== Neurospora crassa NCU08002 (Carnitine acetyl transferase) ==

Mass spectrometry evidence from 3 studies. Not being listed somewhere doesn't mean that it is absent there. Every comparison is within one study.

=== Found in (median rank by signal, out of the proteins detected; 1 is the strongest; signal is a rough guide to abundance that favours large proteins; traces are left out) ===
* conidia | no. 99 of 3600 (1 study)
* mycelium | no. 110 of 3600 (1 study)
* cultured cells | no. 360 of 3200 (2 studies, 330 to 390)